## Os01g0238600 Os01g0238600 protein in Oryza sativa [A0A0N7KCM7]

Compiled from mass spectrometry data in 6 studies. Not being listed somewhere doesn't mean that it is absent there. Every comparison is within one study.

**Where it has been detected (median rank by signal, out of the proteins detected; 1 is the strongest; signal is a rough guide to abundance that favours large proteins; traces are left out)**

• cultured cells | #200 of 1900 (1 study)
• seed | #360 of 6000 (1 study)
• leaf | #500 of 7500 (3 studies, 430 to 1300)
• seedling | #980 of 4200 (1 study)
• shoot (Oryza sativa with Rhizoctonia solani) | #1500 of 4300 (1 study)
• shoot | #1500 of 4300 (1 study)

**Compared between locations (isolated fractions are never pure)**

• Oryza sativa; seed vs leaf: 1.8× higher (n=3)